# Felis catus Poly [ADP-ribose] polymerase (PARP1) [A0ABI7WKR3]

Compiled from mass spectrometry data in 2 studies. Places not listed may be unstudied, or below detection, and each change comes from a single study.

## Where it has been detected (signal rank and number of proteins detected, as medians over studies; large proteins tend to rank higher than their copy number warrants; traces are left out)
* oocytes; no. 1200 of 3200 (1 study)
* renal cortex; no. 1600 of 2600 (1 study)
* renal medulla; no. 1600 of 2400 (1 study)